**Drosophila melanogaster Vps24 GH14561p**

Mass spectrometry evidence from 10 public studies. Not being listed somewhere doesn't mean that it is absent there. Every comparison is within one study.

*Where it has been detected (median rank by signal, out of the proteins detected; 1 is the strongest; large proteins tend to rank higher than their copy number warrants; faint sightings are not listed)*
  whole body [no. 1900 of 4300 (2 studies, 1100 to 2700)]
  head [no. 2200 of 5300 (3 studies, 2100 to 3000)]
  testis [no. 2300 of 5700 (1 study)]
  prepupa [no. 2600 of 6900 (1 study)]
  larva [no. 2400 of 5000 (1 study)]

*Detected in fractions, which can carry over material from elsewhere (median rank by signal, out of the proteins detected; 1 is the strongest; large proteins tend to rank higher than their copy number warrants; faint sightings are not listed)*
  L2-4 cells, chromatin [no. 970 of 3400 (1 study)]

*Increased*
  indirect flight muscles of adult Drosophila melanogaster | salm knockdown vs wild type | 1.8× (n=2)

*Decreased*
  dissected guts of adult male Drosophila melanogaster | P. entomophila infection (6 h) vs uninfected | 1.5× (n=5)
  dissected guts of adult male Drosophila melanogaster | P. entomophila infection (16 h) vs uninfected | 1.7× (n=5)
  dissected guts of adult female Drosophila melanogaster | P. entomophila infection (16 h) vs uninfected | 2× (n=5)

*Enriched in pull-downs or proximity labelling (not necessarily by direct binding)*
  anti-GFP pull-downs from Drosophila S2 cells vs anti-GFP pull-downs from Drosophila S2 cells expressing GFP | detour:GFP pull-down vs GFP alone | 19× (n=3)

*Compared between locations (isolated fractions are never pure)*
  Drosophila melanogaster | jump muscle vs flight muscle | 1.3× higher (n=2)